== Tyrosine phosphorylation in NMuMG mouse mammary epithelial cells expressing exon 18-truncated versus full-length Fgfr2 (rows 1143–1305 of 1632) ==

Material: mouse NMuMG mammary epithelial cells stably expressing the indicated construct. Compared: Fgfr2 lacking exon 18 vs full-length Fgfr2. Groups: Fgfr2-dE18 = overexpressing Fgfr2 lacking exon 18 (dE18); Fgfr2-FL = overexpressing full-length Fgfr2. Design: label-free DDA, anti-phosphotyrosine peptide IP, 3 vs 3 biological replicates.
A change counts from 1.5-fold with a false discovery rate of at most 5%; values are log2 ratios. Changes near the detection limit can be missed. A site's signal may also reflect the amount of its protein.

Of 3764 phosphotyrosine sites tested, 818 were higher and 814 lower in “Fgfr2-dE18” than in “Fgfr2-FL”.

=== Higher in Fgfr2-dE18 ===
Phf5a Y51 (PHD finger-like domain-containing protein 5A) [P83870]: +1.0, 3/3 agree, q=0.03; Dynlrb1 Y86 (Dynein light chain roadblock-type 1) [P62627]: +1.0, 3/3 agree, q=0.03; Septin7 Y29 (Septin-7) [O55131]: +1.0, 3/3 agree, q=0.03; Pfdn5 Y90 (Prefoldin subunit 5) [Q9WU28]: +1.0, 3/3 agree, q=0.02; Pabpc1 Y291 (Polyadenylate-binding protein 1) [P29341]: +1.0, 3/3 agree, q=0.005; Usp15 Y276 (Ubiquitin carboxyl-terminal hydrolase 15) [Q8R5H1]: +1.0, 3/3 agree, q=0.005; Cks1b Y7 (Cyclin-dependent kinases regulatory subunit 1) [P61025]: +1.0, 3/3 agree, q=0.01; Plec Y4524 (Plectin) [Q9QXS1]: +1.0, 3/3 agree, q=0.01; Emg1 Y61 (Ribosomal RNA small subunit methyltransferase NEP1) [O35130]: +1.0, 3/3 agree, q=0.03; Cpne8 Y18 (Copine-8) [Q9DC53]: +1.0, 3/3 agree, q=0.04; Myo9b Y1886 (Unconventional myosin-IXb) [Q9QY06]: +1.0, 3/3 agree, q=0.008; Lgr6 Y853 (Leucine-rich repeat-containing G-protein coupled receptor 6) [Q3UVD5]: +1.0, 3/3 agree, q=0.01; Ctnnd1 Y904 (Catenin delta-1) [P30999]: +1.0, 3/3 agree, q=0.01; Dab2 Y683 (Disabled homolog 2) [P98078]: +1.0, 3/3 agree, q=0.02; Rasa3 Y807 (Ras GTPase-activating protein 3) [Q60790]: +1.0, 3/3 agree, q=0.03; Kmt5a Y344 (N-lysine methyltransferase KMT5A) [Q2YDW7]: +1.0, 3/3 agree, q=0.007; Cycs Y98 (Cytochrome c, somatic) [P62897]: +1.0, 3/3 agree, q=0.02; Pitpna Y7 (Phosphatidylinositol transfer protein alpha isoform) [P53810]: +1.0, 2/2 agree, q=0.03; Ykt6 Y64 (Synaptobrevin homolog YKT6) [Q9CQW1]: +1.0, 2/2 agree, q=0.02; Lrp5 Y517 (Low-density lipoprotein receptor-related protein 5) [Q91VN0]: +1.0, 3/3 agree, q=0.01; Wdfy3 Y1944 (WD repeat and FYVE domain-containing protein 3) [Q6VNB8]: +1.0, 3/3 agree, q=0.03.
G6pdx Y249 (Glucose-6-phosphate 1-dehydrogenase X) [Q00612]: +1.0, 3/3 agree, q=0.01; Wdr48 Y506 (WD repeat-containing protein 48) [Q8BH57]: +1.0, 3/3 agree, q=0.02; Mpp7 Y444 (MAGUK p55 subfamily member 7) [Q8BVD5]: +1.0, 3/3 agree, q=0.02; Thada Y994 (tRNA (32-2'-O)-methyltransferase regulator THADA) [A8C756]: +1.0, 2/2 agree, q=0.01; Hpcal1 Y58 (Hippocalcin-like protein 1) [P62748]: +1.0, 3/3 agree, q=0.01; Znf330 Y308 (Zinc finger protein 330) [Q922H9]: +1.0, 2/2 agree, q=0.02; Dock7 Y616 (Dedicator of cytokinesis protein 7) [Q8R1A4]: +1.0, 3/3 agree, q=0.03; Ntmt1 Y103 (N-terminal Xaa-Pro-Lys N-methyltransferase 1) [Q8R2U4]: +1.0, 2/2 agree, q=0.02; Mink1 Y882 (Misshapen-like kinase 1) [Q9JM52]: +1.0, 3/3 agree, q=0.04; Snap23 Y99 (Synaptosomal-associated protein 23) [O09044]: +1.0, 3/3 agree, q=0.01; Stx4 Y115 (Syntaxin-4) [P70452]: +1.0, 3/3 agree, q=0.03; Taf2 Y783 (Transcription initiation factor TFIID subunit 2) [Q8C176]: +1.0, 3/3 agree, q=0.01; Dmwd Y33 (Dystrophia myotonica WD repeat-containing protein) [Q08274]: +1.0, 3/3 agree, q=0.03; Dock7 Y27 (Dedicator of cytokinesis protein 7) [Q8R1A4]: +1.0, 3/3 agree, q=0.04; Tubb5 Y340 (Tubulin beta-5 chain) [P99024]: +1.0, 3/3 agree, q=0.01; Tes Y77 (Testin) [P47226]: +1.0, 3/3 agree, q=0.01; Stk10 Y649 (Serine/threonine-protein kinase 10) [O55098]: +1.0, 2/2 agree, q=0.01; Tjp2 Y403 (Tight junction protein 2) [Q9Z0U1]: +1.0, 2/2 agree, q=0.03; Actr3 Y16 (Actin-related protein 3) [Q99JY9]: +1.0, 2/2 agree, q=0.02; Prdx6 Y89 (Peroxiredoxin-6) [O08709]: +1.0, 3/3 agree, q=0.01; Nagpa Y490 (N-acetylglucosamine-1-phosphodiester alpha-N-acetylglucosaminidase) [Q8BJ48]: +1.0, 3/3 agree, q=0.005.
Lars1 Y185 (Leucine--tRNA ligase, cytoplasmic) [Q8BMJ2]: +1.0, 3/3 agree, q=0.05; Mast4 Y2458 (Microtubule-associated serine/threonine-protein kinase 4) [Q811L6]: +1.0, 3/3 agree, q=0.04; Actr3b Y231 (Actin-related protein 3B) [Q641P0]: +1.0, 2/2 agree, q=0.03; Dnm3 Y596 (Dynamin-3) [Q8BZ98]: +1.0, 3/3 agree, q=0.01; Cdk17 Y508 (Cyclin-dependent kinase 17) [Q8K0D0]: +1.0, 3/3 agree, q=0.05; Hectd1 Y1770 (E3 ubiquitin-protein ligase HECTD1) [Q69ZR2]: +1.0, 3/3 agree, q=0.03; Txndc17 Y76 (Thioredoxin domain-containing protein 17) [Q9CQM5]: +1.0, 2/2 agree, q=0.05; Ptpn14 Y754 (Tyrosine-protein phosphatase non-receptor type 14) [Q62130]: +1.0, 2/2 agree, q=0.04; Ndufa4 Y66 (Cytochrome c oxidase subunit NDUFA4) [Q62425]: +1.0, 3/3 agree, q=0.03; Prmt1 Y309 (Protein arginine N-methyltransferase 1) [Q9JIF0]: +1.0, 3/3 agree, q=0.04; Mprip Y268 (Myosin phosphatase Rho-interacting protein) [P97434]: +1.0, 3/3 agree, q=0.008; Arpc3 Y47 (Actin-related protein 2/3 complex subunit 3) [Q9JM76]: +1.0, 3/3 agree, q=0.04; Usp5 Y849 (Ubiquitin carboxyl-terminal hydrolase 5) [P56399]: +1.0, 3/3 agree, q=0.04; Dcp2 Y162 (m7GpppN-mRNA hydrolase) [Q9CYC6]: +1.0, 3/3 agree, q=0.007; Dbn1 Y163 (Drebrin) [Q9QXS6]: +0.9, 3/3 agree, q=0.03; Acly Y227 (ATP-citrate synthase) [Q91V92]: +0.9, 2/2 agree, q=0.01; Snx1 Y162 (Sorting nexin-1) [Q9WV80]: +0.9, 3/3 agree, q=0.03; Nectin1 Y466 (Nectin-1) [Q9JKF6]: +0.9, 3/3 agree, q=0.03; Fmnl2 Y200 (Formin-like protein 2) [A2APV2]: +0.9, 2/2 agree, q=0.02; Micall2 Y840 (MICAL-like protein 2) [Q3TN34]: +0.9, 2/2 agree, q=0.05; Cct7 Y423 (T-complex protein 1 subunit eta) [P80313]: +0.9, 2/2 agree, q=0.02.
Dkc1 Y416 (H/ACA ribonucleoprotein complex subunit DKC1) [Q9ESX5]: +0.9, 3/3 agree, q=0.02; Amot Y506 (Angiomotin) [Q8VHG2]: +0.9, 2/2 agree, q=0.02; Pdlim5 Y526 (PDZ and LIM domain protein 5) [Q8CI51]: +0.9, 3/3 agree, q=0.02; Arhgef5 Y721 (Rho guanine nucleotide exchange factor 5) [E9Q7D5]: +0.9, 3/3 agree, q=0.02; Rp2 Y37 (Protein XRP2) [Q9EPK2]: +0.9, 2/2 agree, q=0.03; Srp68 Y363 (Signal recognition particle subunit SRP68) [Q8BMA6]: +0.9, 2/2 agree, q=0.02; Phpt1 Y115 (14 kDa phosphohistidine phosphatase) [Q9DAK9]: +0.9, 3/3 agree, q=0.04; Atp7a Y244 (Copper-transporting ATPase 1) [Q64430]: +0.9, 2/2 agree, q=0.03; Ptpn3 Y324 (Tyrosine-protein phosphatase non-receptor type 3) [A2ALK8]: +0.9, 3/3 agree, q=0.03; Emd Y100 (Emerin) [O08579]: +0.9, 3/3 agree, q=0.01; Usp9x Y2540 (Ubiquitin carboxyl-terminal hydrolase 9X) [P70398]: +0.9, 2/2 agree, q=0.04; Pcbp1 Y207 (Poly(rC)-binding protein 1) [P60335]: +0.9, 2/2 agree, q=0.04; Dlg1 Y785 (Disks large homolog 1) [Q811D0]: +0.9, 3/3 agree, q=0.01; Tomm34 Y105 (Mitochondrial import receptor subunit TOM34) [Q9CYG7]: +0.9, 3/3 agree, q=0.01; Rpsa Y204 (Small ribosomal subunit protein uS2) [P14206]: +0.9, 3/3 agree, q=0.007; Dhx9 Y68 (ATP-dependent RNA helicase A) [O70133]: +0.9, 2/2 agree, q=0.01; Myo10 Y1878 (Unconventional myosin-X) [F8VQB6]: +0.9, 3/3 agree, q=0.009; Flt1 Y1169 (Vascular endothelial growth factor receptor 1) [P35969]: +0.9, 3/3 agree, q=0.05; Dock11 Y57 (Dedicator of cytokinesis protein 11) [A2AF47]: +0.9, 2/2 agree, q=0.02.

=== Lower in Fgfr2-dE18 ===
Rps2 Y248 (Small ribosomal subunit protein uS5) [P25444]: -1.1, 3/3 agree, q=0.01; Ccdc50 Y77 (Coiled-coil domain-containing protein 50) [Q810U5]: -1.0, 2/2 agree, q=0.01; Map3k3 Y155 (Mitogen-activated protein kinase kinase kinase 3) [Q61084]: -1.0, 3/3 agree, q=0.005; Hook3 Y651 (Protein Hook homolog 3) [Q8BUK6]: -1.0, 3/3 agree, q=0.004; Q6PIU9 Y291 (Uncharacterized protein FLJ45252 homolog): -1.0, 3/3 agree, q=0.005; Vps13b Y1762 (Intermembrane lipid transfer protein VPS13B) [Q80TY5]: -1.0, 3/3 agree, q=0.003; Pkp4 Y442 (Plakophilin-4) [Q68FH0]: -1.0, 2/2 agree, q=0.01; Sptbn1 Y1171 (Spectrin beta chain, non-erythrocytic 1) [Q62261]: -1.0, 3/3 agree, q=0.004; Arfgap2 Y277 (ADP-ribosylation factor GTPase-activating protein 2) [Q99K28]: -1.0, 3/3 agree, q=0.01; Slc12a2 Y1204 (Solute carrier family 12 member 2) [P55012]: -1.0, 3/3 agree, q=0.005; Cux1 Y557 (Protein CASP) [P70403]: -1.0, 2/2 agree, q=0.03; Pkp4 Y464 (Plakophilin-4) [Q68FH0]: -1.0, 3/3 agree, q=0.009; Myof Y1150 (Myoferlin) [Q69ZN7]: -1.0, 3/3 agree, q=0.01; Luzp1 Y264 (Leucine zipper protein 1) [Q8R4U7]: -1.0, 2/2 agree, q=0.02; Rela Y306 (Transcription factor p65) [Q04207]: -1.0, 2/2 agree, q=0.02; Ston1 Y2 (Stonin-1) [Q8CDJ8]: -1.0, 2/2 agree, q=0.03; Atic Y290 (Bifunctional purine biosynthesis protein ATIC) [Q9CWJ9]: -1.0, 2/2 agree, q=0.01.
Kirrel1 Y604 (Kin of IRRE-like protein 1) [Q80W68]: -1.0, 3/3 agree, q=0.03; Copa Y394 (Coatomer subunit alpha) [Q8CIE6]: -1.0, 2/2 agree, q=0.03; Zdhhc17 Y67 (Palmitoyltransferase ZDHHC17) [Q80TN5]: -1.0, 3/3 agree, q=0.006; Eif3b Y328 (Eukaryotic translation initiation factor 3 subunit B) [Q8JZQ9]: -1.0, 2/2 agree, q=0.01; Cux1 Y571 (Protein CASP) [P70403]: -1.0, 3/3 agree, q=0.008; Rbm39 Y99 (RNA-binding protein 39) [Q8VH51]: -1.0, 3/3 agree, q=0.01; Tp53 Y324 (Cellular tumor antigen p53) [P02340]: -1.0, 3/3 agree, q=0.05; Gosr1 Y50 (Golgi SNAP receptor complex member 1) [O88630]: -1.0, 3/3 agree, q=0.01; Samhd1 Y377 (Deoxynucleoside triphosphate triphosphohydrolase SAMHD1) [Q60710]: -1.0, 2/2 agree, q=0.02; Epn3 Y179 (Epsin-3) [Q91W69]: -1.0, 3/3 agree, q=0.008; Slc4a7 Y132 (Sodium bicarbonate cotransporter 3) [Q8BTY2]: -1.0, 2/2 agree, q=0.01; Tjp1 Y1529 (Tight junction protein 1) [P39447]: -1.0, 3/3 agree, q=0.005; Lpp Y302 (Lipoma-preferred partner homolog) [Q8BFW7]: -1.0, 3/3 agree, q=0.01; Ebag9 Y94 (Receptor-binding cancer antigen expressed on SiSo cells) [Q9D0V7]: -1.0, 3/3 agree, q=0.01; Stx5 Y265 (Syntaxin-5) [Q8K1E0]: -1.0, 3/3 agree, q=0.02; Mfap3 Y224 (Microfibril-associated glycoprotein 3) [Q922T2]: -1.0, 2/2 agree, q=0.009; Il13ra1 Y402 (Interleukin-13 receptor subunit alpha-1) [O09030]: -1.0, 2/2 agree, q=0.01.
Rab2a Y3 (Ras-related protein Rab-2A) [P53994]: -1.0, 3/3 agree, q=0.05; Kirrel1 Y638 (Kin of IRRE-like protein 1) [Q80W68]: -1.0, 3/3 agree, q=0.03; Abl2 Y231 (Tyrosine-protein kinase ABL2) [Q4JIM5]: -1.0, 2/2 agree, q=0.01; Fgfr2 Y638 (Fibroblast growth factor receptor 2) [Fgfr2-Bicc1-T2A-Puro]: -1.0, 3/3 agree, q=0.02; Kiaa0319l Y1025 (Dyslexia-associated protein KIAA0319-like protein) [Q8K135]: -1.0, 2/2 agree, q=0.03; Phb1 Y107 (Prohibitin 1) [P67778]: -1.0, 2/2 agree, q=0.01; Cdkl5 Y316 (Cyclin-dependent kinase-like 5) [Q3UTQ8]: -1.0, 3/3 agree, q=0.005; Yipf5 Y39 (Protein YIPF5) [Q9EQQ2]: -1.0, 3/3 agree, q=0.008; H2bc4 Y38 (Histone H2B type 1-C/E/G) [Q6ZWY9]: -1.0, 3/3 agree, q=0.007; Purb Y144 (Transcriptional regulator protein Pur-beta) [O35295]: -1.0, 3/3 agree, q=0.01; Ildr2 Y580 (Immunoglobulin-like domain-containing receptor 2) [B5TVM2]: -1.0, 3/3 agree, q=0.03; Myof Y1940 (Myoferlin) [Q69ZN7]: -1.0, 2/2 agree, q=0.03; Kctd12 Y211 (BTB/POZ domain-containing protein KCTD12) [Q6WVG3]: -1.0, 2/2 agree, q=0.03; Cnot10 Y226 (CCR4-NOT transcription complex subunit 10) [Q8BH15]: -1.0, 2/2 agree, q=0.02; Rps21 Y53 (Small ribosomal subunit protein eS21) [Q9CQR2]: -1.0, 3/3 agree, q=0.007; Tmem134 Y57 (Transmembrane protein 134) [Q8R0J4]: -1.0, 2/2 agree, q=0.02; Fgfr2 Y480 (Fibroblast growth factor receptor 2) [Fgfr2-Bicc1-T2A-Puro]: -1.0, 3/3 agree, q=0.02.
Golga1 Y77 (Golgin subfamily A member 1) [Q9CW79]: -1.0, 3/3 agree, q=0.01; Tec Y205 (Tyrosine-protein kinase Tec) [P24604]: -1.0, 2/2 agree, q=0.01; Yif1a Y7 (Protein YIF1A) [Q91XB7]: -1.0, 3/3 agree, q=0.01; Sorbs1 Y1193 (Sorbin and SH3 domain-containing protein 1) [Q62417]: -1.0, 2/2 agree, q=0.03; Gtse1 Y435 (G2 and S phase-expressed protein 1) [Q8R080]: -1.0, 3/3 agree, q=0.004; Slc25a5 Y112 (ADP/ATP translocase 2) [P51881]: -1.0, 2/2 agree, q=0.05; Nup35 Y299 (Nucleoporin NUP35) [Q8R4R6]: -1.0, 2/2 agree, q=0.01; Tjap1 Y321 (Tight junction-associated protein 1) [Q9DCD5]: -1.0, 3/3 agree, q=0.006; Tfrc Y20 (Transferrin receptor protein 1) [Q62351]: -1.0, 2/2 agree, q=0.04; Ptpn11 Y580 (Tyrosine-protein phosphatase non-receptor type 11) [P35235]: -1.0, 3/3 agree, q=0.008; Tjp1 Y1170 (Tight junction protein 1) [P39447]: -1.0, 3/3 agree, q=0.02; Anxa4 Y296 (Annexin A4) [P97429]: -0.9, 3/3 agree, q=0.008; Dennd2c Y361 (DENN domain-containing protein 2C) [Q6P9P8]: -0.9, 2/2 agree, q=0.02; Afdn Y253 (Afadin) [Q9QZQ1]: -0.9, 2/2 agree, q=0.03; Ildr2 Y328 (Immunoglobulin-like domain-containing receptor 2) [B5TVM2]: -0.9, 3/3 agree, q=0.01; Ppp1ca Y306 (Serine/threonine-protein phosphatase PP1-alpha catalytic subunit) [P62137]: -0.9, 3/3 agree, q=0.04; Lrig2 Y911 (Leucine-rich repeats and immunoglobulin-like domains protein 2) [Q52KR2]: -0.9, 3/3 agree, q=0.04.
Slc35b3 Y11 (Adenosine 3'-phospho 5'-phosphosulfate transporter 2) [Q922Q5]: -0.9, 3/3 agree, q=0.01; Tjp1 Y1354 (Tight junction protein 1) [P39447]: -0.9, 2/2 agree, q=0.03; Znrf3 Y437 (E3 ubiquitin-protein ligase ZNRF3) [Q5SSZ7]: -0.9, 2/2 agree, q=0.03; Myof Y266 (Myoferlin) [Q69ZN7]: -0.9, 2/2 agree, q=0.04; Vim Y276 (Vimentin) [P20152]: -0.9, 3/3 agree, q=0.01; Serinc5 Y346 (Serine incorporator 5) [Q8BHJ6]: -0.9, 2/2 agree, q=0.02; Plxna1 Y1606 (Plexin-A1) [P70206]: -0.9, 3/3 agree, q=0.01; Ablim1 Y264 (Actin-binding LIM protein 1) [Q8K4G5]: -0.9, 2/2 agree, q=0.03; Tjp2 Y183 (Tight junction protein 2) [Q9Z0U1]: -0.9, 3/3 agree, q=0.01; Dcbld2 Y560 (Discoidin, CUB and LCCL domain-containing protein 2) [Q91ZV3]: -0.9, 3/3 agree, q=0.02; Shc1 Y349 (SHC-transforming protein 1) [P98083]: -0.9, 3/3 agree, q=0.02; Fbxw11 Y539 (F-box/WD repeat-containing protein 11) [Q5SRY7]: -0.9, 3/3 agree, q=0.02; Pik3r1 Y508 (Phosphatidylinositol 3-kinase regulatory subunit alpha) [P26450]: -0.9, 3/3 agree, q=0.02.